== PA0493, Biotin carboxyl carrier protein of acetyl-CoA carboxylase, Pseudomonas aeruginosa ==

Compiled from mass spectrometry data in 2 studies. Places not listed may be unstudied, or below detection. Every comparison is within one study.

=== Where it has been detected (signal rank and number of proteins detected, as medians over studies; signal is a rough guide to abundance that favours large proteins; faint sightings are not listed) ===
cultured cells; no. 1600 of 3500 (2 studies, 920 to 2200)

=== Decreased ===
oxaborole-resistant mutant 5 vs wild type [Pseudomonas aeruginosa cultured in LB medium to early stationary phase]: 2.4-fold (n=4)
oxaborole-resistant mutant 7 vs wild type [Pseudomonas aeruginosa cultured in LB medium to early stationary phase]: 2-fold (n=4)
oxaborole-resistant mutant 10 vs wild type [Pseudomonas aeruginosa cultured in LB medium to early stationary phase]: 2-fold (n=4)
oxaborole-resistant mutant 11 vs wild type [Pseudomonas aeruginosa cultured in LB medium to early stationary phase]: 1.7-fold (n=4)